# Coiled-coil domain-containing protein 124 (CCDC124), Bos taurus

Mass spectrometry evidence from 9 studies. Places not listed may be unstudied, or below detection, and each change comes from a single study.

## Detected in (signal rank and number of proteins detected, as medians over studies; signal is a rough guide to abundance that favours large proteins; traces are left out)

  MDBK cells | rank 920 of 3100 (1 study)
  MDBK cells (Bos taurus with Caprine alphaherpesvirus 1) | rank 950 of 3100 (1 study)
  testis | rank 1400 of 4400 (1 study)
  myoblasts | rank 1600 of 4800 (1 study)
  cumulus cells | rank 1300 of 2100 (1 study)
  granulosa cells | rank 1900 of 4100 (1 study)
  soft palate epithelial cells (Bos taurus with Foot-and-mouth disease virus) | rank 1500 of 2400 (1 study)
  arcuate nucleus | rank 2800 of 4300 (1 study)
  kidney | rank 3200 of 5200 (1 study)

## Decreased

  conventional differentiation medium vs undifferentiated myoblasts in myoblast medium [primary bovine myoblast lines derived from skeletal muscle and expanded in culture]: 1.4x (n=2)

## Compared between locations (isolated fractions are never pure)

  outer cortex region 1 vs outer cortex region 2 [insoluble fraction of lens cortex fiber cells from bovine lenses]: 2.4x higher (n=4)